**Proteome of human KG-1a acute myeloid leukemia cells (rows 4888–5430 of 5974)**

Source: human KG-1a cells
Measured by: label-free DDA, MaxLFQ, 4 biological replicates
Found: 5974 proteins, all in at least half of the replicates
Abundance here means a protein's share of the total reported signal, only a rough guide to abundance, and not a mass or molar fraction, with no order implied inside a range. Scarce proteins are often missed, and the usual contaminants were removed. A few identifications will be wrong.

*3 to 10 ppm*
A6NP81; Phosphatidylserine lipase ABHD16A (ABHD16A); Tyrosine-protein kinase ABL1 (ABL1); Acyl-CoA-binding domain-containing protein 5 (ACBD5); Peroxisomal acyl-coenzyme A oxidase 3 (ACOX3); Adenosine deaminase 2 (ADA2); Adhesion G-protein coupled receptor G5 (ADGRG5); AF4/FMR2 family member 1 (AFF1); Axin interactor, dorsalization-associated protein (AIDA); Proline-rich AKT1 substrate 1 (AKT1S1); Dol-P-Glc:Glc(2)Man(9)GlcNAc(2)-PP-Dol alpha-1,2-glucosyltransferase (ALG10/ALG10B); GDP-Man:Man(3)GlcNAc(2)-PP-Dol alpha-1,2-mannosyltransferase (ALG11); UDP-N-acetylglucosamine transferase subunit ALG13 (ALG13); Alpha-ketoglutarate-dependent dioxygenase alkB homolog 3 (ALKBH3); Ankyrin repeat domain-containing protein 13A (ANKRD13A); Ankyrin repeat domain-containing protein 54 (ANKRD54); AP-1 complex subunit gamma-like 2 (AP1G2); AP-3 complex subunit mu-2 (AP3M2); AP-3 complex subunit sigma-2 (AP3S2/ARPIN); AP-4 complex subunit beta-1 (AP4B1); AP-5 complex subunit zeta-1 (AP5Z1); DNA dC->dU-editing enzyme APOBEC-3D (APOBEC3D); Rho GTPase-activating protein 27 (ARHGAP27); Rho GTPase-activating protein 6 (ARHGAP6); Rho guanine nucleotide exchange factor 10 (ARHGEF10).
AT-rich interactive domain-containing protein 3B (ARID3B); ARL14 effector protein (ARL14EP); ADP-ribosylation factor-like protein 15 (ARL15); Armadillo-like helical domain-containing protein 3 (ARMH3); Aryl hydrocarbon receptor nuclear translocator (ARNT); Asparagine synthetase [glutamine-hydrolyzing] (ASNS); Activating transcription factor 7-interacting protein 1 (ATF7IP); Autophagy-related protein 16-1 (ATG16L1); Autophagy-related protein 2 homolog B (ATG2B); Autophagy-related protein 9A (ATG9A); Phospholipid-transporting ATPase IF (ATP11B); ATP synthase mitochondrial F1 complex assembly factor 1 (ATPAF1); ATP synthase mitochondrial F1 complex assembly factor 2 (ATPAF2); ATR-interacting protein (ATRIP); Methylglutaconyl-CoA hydratase, mitochondrial (AUH); Late secretory pathway protein AVL9 homolog (AVL9); Beta-1,3-galactosyltransferase 6 (B3GALT6); Bcl2-associated agonist of cell death (BAD); BAG family molecular chaperone regulator 3 (BAG3); Protein BANP (BANP); Ubiquitin carboxyl-terminal hydrolase BAP1 (BAP1); Bromodomain adjacent to zinc finger domain protein 2A (BAZ2A); HMG box transcription factor BBX (BBX); BCAS3 microtubule associated cell migration factor (BCAS3); Bcl-2-like protein 1 (BCL2L1).
B-cell CLL/lymphoma 7 protein family member B (BCL7B); B-cell CLL/lymphoma 7 protein family member C (BCL7C); BET1 homolog (BET1); BET1-like protein (BET1L); Baculoviral IAP repeat-containing protein 5 (BIRC5); Bridge-like lipid transfer protein family member 3B (BLTP3B); BolA-like protein 1 (BOLA1); Serine/threonine-protein kinase B-raf (BRAF); Bromodomain-containing protein 1 (BRD1); BSD domain-containing protein 1 (BSDC1); Biotinidase (BTD); Tyrosine-protein kinase BTK (BTK); Protein C10 (C12orf57); UPF0711 protein C18orf21 (C18orf21); Uncharacterized protein C1orf198 (C1orf198); UPF0489 protein C5orf22 (C5orf22); Bombesin receptor-activated protein C6orf89 (C6orf89); UPF0598 protein C8orf82 (C8orf82); Soluble calcium-activated nucleotidase 1 (CANT1); Caspase recruitment domain-containing protein 19 (CARD19); Peripheral plasma membrane protein CASK (CASK); Calpastatin (CAST); Chromobox protein homolog 8 (CBX8); Coiled-coil domain-containing protein 117 (CCDC117); Coiled-coil domain-containing protein 82 (CCDC82).
Cyclin-D1-binding protein 1 (CCNDBP1); Cyclin-L2 (CCNL2); Centriolar coiled-coil protein of 110 kDa (CCP110); CMRF35-like molecule 8 (CD300A); Macrosialin (CD68); Hsp90 co-chaperone Cdc37-like 1 (CDC37L1); Cell division cycle 7-related protein kinase (CDC7); Cell division cycle-associated 7-like protein (CDCA7L); Cadherin-13 (CDH13); Mitochondrial tRNA methylthiotransferase CDK5RAP1 (CDK5RAP1); CDK5 regulatory subunit-associated protein 2 (CDK5RAP2); CCAAT/enhancer-binding protein gamma (CEBPG); Centromere protein H (CENPH); Centrosomal protein of 41 kDa (CEP41); Ceramide synthase 5 (CERS5); Charged multivesicular body protein 1b (CHMP1B); Chondroitin sulfate glucuronyltransferase (CHPF2); Muscarinic acetylcholine receptor M3 (CHRM3); Carbohydrate sulfotransferase 11 (CHST11); Inhibitor of nuclear factor kappa-B kinase subunit alpha (CHUK); Protein capicua homolog (CIC); Corepressor interacting with RBPJ 1 (CIR1); CLK4-associating serine/arginine rich protein (CLASRP); Claspin (CLSPN); Calponin-2 (CNN2).
Conserved oligomeric Golgi complex subunit 7 (COG7); COMM domain-containing protein 3 (COMMD3); COMM domain-containing protein 6 (COMMD6); Catechol O-methyltransferase domain-containing protein 1 (COMTD1); Atypical kinase COQ8B, mitochondrial (COQ8B); Coronin-1B (CORO1B); Cytochrome c oxidase assembly protein COX11, mitochondrial (COX11); Cytochrome c oxidase subunit 8A, mitochondrial (COX8A); DNA-directed RNA polymerase III subunit RPC9 (CRCP); CREB-regulated transcription coactivator 1 (CRTC1); CTP synthase 2 (CTPS2); Cytoplasmic tRNA 2-thiolation protein 2 (CTU2); Disabled homolog 2 (DAB2); Death-associated protein kinase 1 (DAPK1); DDB1- and CUL4-associated factor 11 (DCAF11); DDB1- and CUL4-associated factor 16 (DCAF16); m7GpppN-mRNA hydrolase (DCP2); DENN domain-containing protein 10 (DENND10/DENND10P1); Decreased expression in renal and prostate cancer protein (DERPC); Deoxyguanosine kinase, mitochondrial (DGUOK); 2-oxoadipate dehydrogenase complex component E1 (DHTKD1); Probable ATP-dependent RNA helicase DHX40 (DHX40); ATP synthase subunit s, mitochondrial (DMAC2L); DmX-like protein 2 (DMXL2); DNA (cytosine-5)-methyltransferase 3A (DNMT3A).
Docking protein 2 (DOK2); 2-(3-amino-3-carboxypropyl)histidine synthase subunit 1 (DPH1); 2-(3-amino-3-carboxypropyl)histidine synthase subunit 2 (DPH2); Diphthine--ammonia ligase (DPH6); Protein C-mannosyl-transferase DPY19L1 (DPY19L1); Ribonuclease 3 (DROSHA); Denticleless protein homolog (DTL); Segment polarity protein dishevelled homolog DVL-2 (DVL2); Endothelin-converting enzyme 1 (ECE1); Endothelin-converting enzyme 2 (ECE2); ETS-related transcription factor Elf-2 (ELF2); ER membrane protein complex subunit 4 (EMC4); Cytosolic endo-beta-N-acetylglucosaminidase (ENGASE); Mitochondrial enolase superfamily member 1 (ENOSF1); Band 4.1-like protein 3 (EPB41L3); Enhancer of polycomb homolog 1 (EPC1); Epoxide hydrolase 1 (EPHX1); Epithelial-stromal interaction protein 1 (EPSTI1); ETS domain-containing transcription factor ERF (ERF); Endoplasmic reticulum-Golgi intermediate compartment protein 2 (ERGIC2); Splicing factor ESS-2 homolog (ESS2); Ethanolamine kinase 1 (ETNK1); Protein C-ets-1 (ETS1); Exonuclease 3'-5' domain-containing protein 2 (EXD2); Fanconi anemia core complex-associated protein 100 (FAAP100).
Constitutive coactivator of peroxisome proliferator-activated receptor gamma (FAM120B); Protein FAM210A (FAM210A); Phenylalanine--tRNA ligase, mitochondrial (FARS2); F-box/LRR-repeat protein 6 (FBXL6); F-box only protein 3 (FBXO3); F-box only protein 4 (FBXO4); F-box only protein 7 (FBXO7); F-box/WD repeat-containing protein 11 (FBXW11); Bis(5'-adenosyl)-triphosphatase (FHIT); Filamin-C (FLNC); Fibronectin type-III domain-containing protein 3A (FNDC3A); Fibronectin type III domain-containing protein 3B (FNDC3B); FERM and PDZ domain-containing protein 3 (FRMPD3); Alpha-(1,6)-fucosyltransferase (FUT8); Polypeptide N-acetylgalactosaminyltransferase 14 (GALNT14); Polypeptide N-acetylgalactosaminyltransferase 3 (GALNT3); GH3 domain-containing protein (GHDC); GTPase IMAP family member 7 (GIMAP7); Glucosamine-6-phosphate deaminase 2 (GNPDA2); Golgi SNAP receptor complex member 2 (GOSR2); Protein Aster-A (GRAMD1A); General transcription factor IIH subunit 3 (GTF2H3); General transcription factor IIH subunit 4 (GTF2H4); Transcription factor IIIA (GTF3A); 5-taurinomethyluridine-[tRNA] synthase subunit GTPB3, mitochondrial (GTPBP3).
GTP-binding protein 8 (GTPBP8); Translation factor GUF1, mitochondrial (GUF1); Histidine--tRNA ligase, mitochondrial (HARS2); HAUS augmin-like complex subunit 3 (HAUS3); HAUS augmin-like complex subunit 8 (HAUS8); Histone deacetylase 7 (HDAC7); Small RNA 2'-O-methyltransferase (HENMT1); Probable E3 ubiquitin-protein ligase HERC1 (HERC1); E3 ISG15--protein ligase HERC5 (HERC5); Hepatocyte growth factor (HGF); Hematopoietically-expressed homeobox protein HHEX (HHEX); Hypoxia-inducible factor 1-alpha inhibitor (HIF1AN); High mobility group protein HMGI-C (HMGA2); Hyaluronan mediated motility receptor (HMMR); Homeobox protein Hox-A10 (HOXA10); BLOC-2 complex member HPS3 (HPS3); Iron-sulfur cluster co-chaperone protein HscB (HSCB); 3-keto-steroid reductase/17-beta-hydroxysteroid dehydrogenase 7 (HSD17B7); Heat shock-related 70 kDa protein 2 (HSPA2); Protein HTATIP2 (HTATIP2); Protein-S-isoprenylcysteine O-methyltransferase (ICMT); Interferon gamma receptor 1 (IFNGR1); Cation-independent mannose-6-phosphate receptor (IGF2R); Insulin-like growth factor-binding protein 2 (IGFBP2); Immunoglobulin superfamily member 8 (IGSF8).
Chromatin-remodeling ATPase INO80 (INO80); Inositol polyphosphate-4-phosphatase type I A (INPP4A); Importin-13 (IPO13); IQ motif and SEC7 domain-containing protein 1 (IQSEC1); Interferon regulatory factor 9 (IRF9); KICSTOR complex protein ITFG2 (ITFG2); KAT8 regulatory NSL complex subunit 1 (KANSL1); BTB/POZ domain-containing protein KCTD5 (KCTD5); Lysine-specific demethylase 4A (KDM4A); Lysine-specific demethylase 5A (KDM5A); Kinase D-interacting substrate of 220 kDa (KIDINS220); Kinesin-like protein KIF18B (KIF18B); Krueppel-like factor 16 (KLF16); Outer kinetochore KNL1 complex subunit KNL1 (KNL1); Kinase suppressor of Ras 1 (KSR1); Trans-3-hydroxy-L-proline dehydratase (L3HYPDH); Lethal(3)malignant brain tumor-like protein 3 (L3MBTL3); Serine/threonine-protein kinase LATS1 (LATS1); Leukocyte receptor cluster member 1 (LENG1); Leukocyte receptor cluster member 8 (LENG8); LETM1 domain-containing protein 1 (LETMD1); Lysyl oxidase homolog 3 (LOXL3); Lysophospholipid acyltransferase LPCAT4 (LPCAT4); Ligand-dependent nuclear receptor-interacting factor 1 (LRIF1); Latexin (LXN).
LYR motif-containing protein 4 (LYRM4); Mitotic spindle assembly checkpoint protein MAD2B (MAD2L2); Repressor of RNA polymerase III transcription MAF1 homolog (MAF1); Transcription factor MafG (MAFG); Beta-mannosidase (MANBA); Microtubule-associated protein 1 light chain 3 beta (MAP1LC3B/MAP1LC3B2); Dual specificity mitogen-activated protein kinase kinase 3 (MAP2K3); Mitogen-activated protein kinase kinase kinase kinase 1 (MAP4K1); Mitogen-activated protein kinase 8 (MAPK8/MAPK10); Megakaryocyte-associated tyrosine-protein kinase (MATK); MAU2 chromatid cohesion factor homolog (MAU2); Acyl-coenzyme A thioesterase MBLAC2 (MBLAC2); Methylmalonyl-CoA epimerase, mitochondrial (MCEE); NADP-dependent malic enzyme, mitochondrial (ME3); Mediator of RNA polymerase II transcription subunit 10 (MED10); Mediator of RNA polymerase II transcription subunit 11 (MED11); Mediator of RNA polymerase II transcription subunit 19 (MED19); Mediator of RNA polymerase II transcription subunit 30 (MED30); Mediator of RNA polymerase II transcription subunit 9 (MED9); Ribosome assembly protein METTL17, mitochondrial (METTL17); rRNA N(6)-adenosine-methyltransferase METTL5 (METTL5); MAX gene-associated protein (MGA); Alpha-1,3-mannosyl-glycoprotein 2-beta-N-acetylglucosaminyltransferase (MGAT1); E3 ubiquitin-protein ligase MGRN1 (MGRN1); [F-actin]-monooxygenase MICAL3 (MICAL3).
MICAL-like protein 1 (MICALL1); MICAL-like protein 2 (MICALL2); Myeloid leukemia factor 2 (MLF2); Protein AF-9 (MLLT3); Malonyl-CoA decarboxylase, mitochondrial (MLYCD); MOB kinase activator 2 (MOB2); Myosin phosphatase Rho-interacting protein (MPRIP); Mitochondrial inner membrane protein Mpv17 (MPV17); Large ribosomal subunit protein bL32m (MRPL32); Large ribosomal subunit protein bL33m (MRPL33); Large ribosomal subunit protein bL35m (MRPL35); Male-specific lethal 1 homolog (MSL1); Cytochrome b (MT-CYB); NADH-ubiquinone oxidoreductase chain 1 (MT-ND1); Mitochondrial carrier homolog 1 (MTCH1); Methylenetetrahydrofolate reductase (NADPH) (MTHFR); Translation initiation factor IF-2, mitochondrial (MTIF2); Phosphatidylinositol-3-phosphate phosphatase MTMR1 (MTMR1); Phosphatidylinositol-3,5-bisphosphate 3-phosphatase MTMR2 (MTMR2); Phosphatidylinositol-3,5-bisphosphate 3-phosphatase MTMR3 (MTMR3); Myotubularin-related protein 9 (MTMR9); Mucin-13 (MUC13); Myosin light chain 6B (MYL6B); Unconventional myosin-If (MYO1F); Mitotic-spindle organizing protein 1 (MZT1).
N-alpha-acetyltransferase 16, NatA auxiliary subunit (NAA16); N-alpha-acetyltransferase 38, NatC auxiliary subunit (NAA38); N-acylethanolamine-hydrolyzing acid amidase (NAAA); NAD kinase (NADK); H/ACA ribonucleoprotein complex non-core subunit NAF1 (NAF1); Arylamine N-acetyltransferase 1 (NAT1); ATP-dependent (S)-NAD(P)H-hydrate dehydratase (NAXD); Condensin-2 complex subunit H2 (NCAPH2); Protein NCBP2AS2 (NCBP2AS2); Nck-associated protein 1 (NCKAP1); Adaptin ear-binding coat-associated protein 1 (NECAP1); Sialidase-1 (NEU1); Sialidase-3 (NEU3); Merlin (NF2); Nuclear factor of activated T-cells, cytoplasmic 3 (NFATC3); Nuclear factor 1 C-type (NFIC); Transcriptional repressor NF-X1 (NFX1); NF-X1-type zinc finger protein NFXL1 (NFXL1); Nuclear transcription factor Y subunit alpha (NFYA); NF-kappa-B-activating protein (NKAP); NF-kappa-B inhibitor-interacting Ras-like protein 2 (NKIRAS2); Nucleoside diphosphate kinase 3 (NME3); Glycylpeptide N-tetradecanoyltransferase 2 (NMT2); Nucleolar protein 4-like (NOL4L); BOS complex subunit NOMO1 (NOMO1).
Neurogenic locus notch homolog protein 2 (NOTCH2); Protein NPAT (NPAT); Probable aminopeptidase NPEPL1 (NPEPL1); GTPase NRas (NRAS); Nuclear respiratory factor 1 (NRF1); Protein N-terminal glutamine amidohydrolase (NTAQ1); Iron-sulfur cluster transfer protein NUBPL (NUBPL); FMR1-interacting protein NUFIP1 (NUFIP1); NTF2-related export protein 2 (NXT2); Inactive ubiquitin thioesterase OTULINL (OTULINL); Oxidoreductase NAD-binding domain-containing protein 1 (OXNAD1); PAS domain-containing serine/threonine-protein kinase (PASK); InaD-like protein (PATJ); Pterin-4-alpha-carbinolamine dehydratase 2 (PCBD2); Phosducin-like protein (PDCL); Peroxisomal membrane protein PEX16 (PEX16); 6-phosphofructo-2-kinase/fructose-2,6-bisphosphatase 3 (PFKFB3); PHD finger protein 10 (PHF10); Phosphatidylinositol 4-kinase type 2-alpha (PI4K2A); E3 SUMO-protein ligase PIAS4 (PIAS4); GPI ethanolamine phosphate transferase 1 (PIGN); Phosphatidylinositol 4,5-bisphosphate 3-kinase catalytic subunit beta isoform (PIK3CB); Type 1 phosphatidylinositol 4,5-bisphosphate 4-phosphatase (PIP4P1); Phosphatidylserine decarboxylase proenzyme, mitochondrial (PISD); Serine/threonine-protein kinase N2 (PKN2).
Cytosolic phospholipase A2 beta (PLA2G4B/JMJD7); Urokinase plasminogen activator surface receptor (PLAUR); Pleckstrin homology domain-containing family A member 5 (PLEKHA5); Puratrophin-1 (PLEKHG4); PMS1 protein homolog 1 (PMS1); DNA-directed RNA polymerase III subunit RPC6 (POLR3F); Nuclear envelope pore membrane protein POM 121C (POM121C); Ribonuclease P protein subunit p20 (POP7); Liprin-alpha-3 (PPFIA3); Protein regulator of cytokinesis 1 (PRC1); PR domain zinc finger protein 10 (PRDM10); Prolyl endopeptidase-like (PREPL); Phosphatidylinositol 3,4,5-trisphosphate-dependent Rac exchanger 1 protein (PREX1); Protein arginine N-methyltransferase 6 (PRMT6); Proline-rich protein 12 (PRR12); Protein PRRC2B (PRRC2B); Serine protease 57 (PRSS57); Exopolyphosphatase PRUNE1 (PRUNE1); Proteasome assembly chaperone 3 (PSMG3); Proteasome assembly chaperone 4 (PSMG4); Phosphatidylserine synthase 2 (PTDSS2); Prostaglandin reductase 2 (PTGR2); Tyrosine-protein phosphatase non-receptor type 9 (PTPN9); Transcriptional regulator protein Pur-beta (PURB); Poliovirus receptor (PVR).
Peroxisomal membrane protein 2 (PXMP2); Paxillin (PXN); Ras-related protein Rab-44 (RAB44); Cell cycle checkpoint protein RAD1 (RAD1); Helicase ARIP4 (RAD54L2); Retinoic acid-induced protein 1 (RAI1); RNA guanine-N7 methyltransferase activating subunit (RAMAC); Ran-binding protein 10 (RANBP10); Ran guanine nucleotide release factor (RANGRF); Ras GTPase-activating protein 1 (RASA1); Ras GTPase-activating protein 3 (RASA3); Ribonucleoprotein PTB-binding 2 (RAVER2); Retinoblastoma-like protein 1 (RBL1); RNA-binding protein 45 (RBM45); RNA binding motif protein, X-linked-like-1 (RBMXL1); RCC1 domain-containing protein 1 (RCCD1); RING finger and CHY zinc finger domain-containing protein 1 (RCHY1); ATP-dependent DNA helicase Q4 (RECQL4); Receptor expression-enhancing protein 6 (REEP6); Proto-oncogene c-Rel (REL); Transcription factor RelB (RELB); RAB11-binding protein RELCH (RELCH); Reticulophagy regulator 2 (RETREG2); Reticulophagy regulator 3 (RETREG3); Serine/threonine-protein kinase RIO2 (RIOK2).
Rho family-interacting cell polarization regulator 2 (RIPOR2); Required for meiotic nuclear division protein 1 homolog (RMND1); E3 ubiquitin-protein ligase RNF123 (RNF123); E3 ubiquitin-protein ligase RNF13 (RNF13); E3 ubiquitin-protein ligase RNF170 (RNF170); E3 ubiquitin-protein ligase RNF5 (RNF5); Putative RNA polymerase II subunit B1 CTD phosphatase RPAP2 (RPAP2); Ribonuclease P protein subunit p25-like protein (RPP25L); Ras-related protein R-Ras (RRAS); RUS family member 1 (RUSF1); RWD domain-containing protein 4 (RWDD4); Secernin-3 (SCRN3); Succinate dehydrogenase [ubiquinone] cytochrome b small subunit, mitochondrial (SDHD); Selenoprotein K (SELENOK); Sentrin-specific protease 1 (SENP1); Sentrin-specific protease 7 (SENP7); Sestrin-1 (SESN1); Sideroflexin-2 (SFXN2); SAGA-associated factor 29 (SGF29); SH3 and multiple ankyrin repeat domains protein 3 (SHANK3); Single Ig IL-1-related receptor (SIGIRR); Suppressor of IKBKE 1 (SIKE1); Nucleotide exchange factor SIL1 (SIL1); Paired amphipathic helix protein Sin3b (SIN3B); NAD-dependent protein deacetylase sirtuin-1 (SIRT1).
NAD-dependent protein deacylase sirtuin-6 (SIRT6); S-phase kinase-associated protein 2 (SKP2); Src-like-adapter 2 (SLA2); Solute carrier family 12 member 2 (SLC12A2); Mitochondrial ornithine transporter 1 (SLC25A15); Mitochondrial basic amino acids transporter (SLC25A29); Mitochondrial glutathione transporter SLC25A40 (SLC25A40); Zinc transporter 7 (SLC30A7); Proton-coupled zinc antiporter SLC30A9, mitochondrial (SLC30A9); Solute carrier family 35 member E1 (SLC35E1); Solute carrier family 35 member F6 (SLC35F6); Sodium-coupled neutral amino acid symporter 2 (SLC38A2); Neutral amino acid transporter 9 (SLC38A9); Zinc transporter ZIP9 (SLC39A9); Solute carrier family 41 member 3 (SLC41A3); Sodium/hydrogen exchanger 6 (SLC9A6); Small integral membrane protein 15 (SMIM15); Small integral membrane protein 20 (SMIM20); U4/U6.U5 small nuclear ribonucleoprotein 27 kDa protein (SNRNP27); Sorting nexin-18 (SNX18); Sorting nexin-20 (SNX20); Sorting nexin-8 (SNX8); Sorting nexin-9 (SNX9); Spermatogenesis-associated serine-rich protein 2 (SPATS2); SPATS2-like protein (SPATS2L).
Protein spinster homolog 1 (SPNS1); Signal peptide peptidase-like 2B (SPPL2B); Protein SPT2 homolog (SPTY2D1); Steroid receptor RNA activator 1 (SRA1); Single-stranded DNA-binding protein 2 (SSBP2); Signal transducer and activator of transcription 6 (STAT6); Stromal interaction molecule 2 (STIM2); Serine/threonine-protein kinase 11-interacting protein (STK11IP); Syntaxin-10 (STX10); Nesprin-3 (SYNE3); TGF-beta-activated kinase 1 and MAP3K7-binding protein 2 (TAB2); Transcription initiation factor TFIID subunit 1 (TAF1); Transcription initiation factor TFIID subunit 12 (TAF12); Serine/threonine-protein kinase TAO1 (TAOK1); RISC-loading complex subunit TARBP2 (TARBP2); Protein TASOR 2 (TASOR2); TBC1 domain family member 10A (TBC1D10A); TATA-box-binding protein (TBP/TBPL2); Transcription elongation factor A protein-like 3 (TCEAL3/TCEAL5/TCEAL6); Transcription elongation factor A protein-like 4 (TCEAL4); Transcription factor 20 (TCF20); Tyrosine-protein kinase Tec (TEC); Transcription elongation factor, mitochondrial (TEFM); Terminal nucleotidyltransferase 4B (TENT4B); Transcription factor AP-4 (TFAP4).
tRNA (32-2'-O)-methyltransferase regulator THADA (THADA); THAP domain-containing protein 11 (THAP11); Probable tRNA(His) guanylyltransferase (THG1L); Mitochondrial import inner membrane translocase subunit Tim10 B (TIMM10B); TIMELESS-interacting protein (TIPIN); Serine/threonine-protein kinase tousled-like 1 (TLK1); Protein lifeguard 3 (TMBIM1); Transmembrane protein 223 (TMEM223); Transmembrane protein 245 (TMEM245); Membralin (TMEM259); Transmembrane protein 59 (TMEM59); Transmembrane protein 65 (TMEM65); DGAT1/2-independent enzyme synthesizing storage lipids (TMEM68); Transmembrane protein with metallophosphoesterase domain (TMPPE); Tumor necrosis factor alpha-induced protein 8-like protein 2 (TNFAIP8L2); Tumor necrosis factor ligand superfamily member 13B (TNFSF13B); Tensin-1 (TNS1); DNA topoisomerase 3-alpha (TOP3A); Cellular tumor antigen p53 (TP53); Apoptosis-stimulating of p53 protein 2 (TP53BP2); TraB domain-containing protein (TRABD); TNF receptor-associated factor 6 (TRAF6); Trafficking protein particle complex subunit 1 (TRAPPC1); Trafficking protein particle complex subunit 2-like protein (TRAPPC2L); Three-prime repair exonuclease 1 (TREX1).
E3 ubiquitin-protein ligase TRIM13 (TRIM13); Tripartite motif-containing protein 14 (TRIM14); Zinc finger protein RFP (TRIM27); E3 ubiquitin-protein ligase TRIM71 (TRIM71); tRNA dimethylallyltransferase (TRIT1); tRNA selenocysteine 1-associated protein 1 (TRNAU1AP); Hamartin (TSC1); TSC22 domain family protein 1 (TSC22D1); tRNA-splicing endonuclease subunit Sen15 (TSEN15); tRNA-splicing endonuclease subunit Sen2 (TSEN2); tRNA-splicing endonuclease subunit Sen54 (TSEN54); Pre-rRNA-processing protein TSR2 homolog (TSR2); Tetratricopeptide repeat protein 19, mitochondrial (TTC19); Tetratricopeptide repeat protein 33 (TTC33); Twinfilin-1 (TWF1); Twisted gastrulation protein homolog 1 (TWSG1); Thioredoxin domain-containing protein 15 (TXNDC15); Thioredoxin-interacting protein (TXNIP); S-adenosyl-L-methionine-dependent tRNA 4-demethylwyosine synthase TYW1 (TYW1/TYW1B); Ubiquitin-associated domain-containing protein 1 (UBAC1); Ubiquitin-conjugating enzyme E2 B (UBE2B); UbiA prenyltransferase domain-containing protein 1 (UBIAD1); Upstream-binding protein 1 (UBP1); Uridine-cytidine kinase-like 1 (UCKL1); Ceramide glucosyltransferase (UGCG).
Ubiquinol-cytochrome-c reductase complex assembly factor 3 (UQCC3); Ubiquinol-cytochrome c reductase complex assembly factor 6 (UQCC6); Upstream stimulatory factor 2 (USF2); Ubiquitin carboxyl-terminal hydrolase 1 (USP1); Ubiquitin carboxyl-terminal hydrolase 32 (USP32); Transcription cofactor vestigial-like protein 4 (VGLL4); Vacuolar ATPase assembly protein VMA12 (VMA12); Vacuolar ATPase assembly protein VMA22 (VMA22); Vacuolar protein sorting-associated protein 26C (VPS26C); Vacuolar protein sorting-associated protein 37A (VPS37A); Vacuolar protein sorting-associated protein 37B (VPS37B); Syndetin (VPS50); Serine/threonine-protein kinase VRK2 (VRK2); Serine/threonine-protein kinase VRK3 (VRK3); WASH complex subunit 3 (WASHC3); WD repeat- and FYVE domain-containing protein 4 (WDFY4); tRNA (34-2'-O)-methyltransferase regulator WDR6 (WDR6); WD repeat, SAM and U-box domain-containing protein 1 (WDSUB1); Wee1-like protein kinase (WEE1); E3 ubiquitin-protein ligase XIAP (XIAP); Xylulose kinase (XYLB); YY1-associated factor 2 (YAF2); Protein YIPF5 (YIPF5); Protein yippee-like 5 (YPEL5); Threonylcarbamoyl-AMP synthase (YRDC).
Protein archease (ZBTB8OS); Zinc finger CCCH domain-containing protein 8 (ZC3H8); Zinc finger C4H2 domain-containing protein (ZC4H2); Zinc finger CCHC domain-containing protein 9 (ZCCHC9); Zinc finger CCHC-type and RNA-binding motif-containing protein 1 (ZCRB1); Palmitoyltransferase ZDHHC20 (ZDHHC20); AN1-type zinc finger protein 5 (ZFAND5); Zinc finger X-chromosomal protein (ZFX/ZFY); Zinc finger FYVE domain-containing protein 1 (ZFYVE1); Abscission/NoCut checkpoint regulator (ZFYVE19); Zinc finger protein with KRAB and SCAN domains 1 (ZKSCAN1); Zinc finger matrin-type protein 3 (ZMAT3); Zinc finger protein 24 (ZNF24); Zinc finger protein 460 (ZNF460); Zinc finger protein 48 (ZNF48); Zinc finger protein 609 (ZNF609); NFX1-type zinc finger-containing protein 1 (ZNFX1); Zinc finger HIT domain-containing protein 3 (ZNHIT3).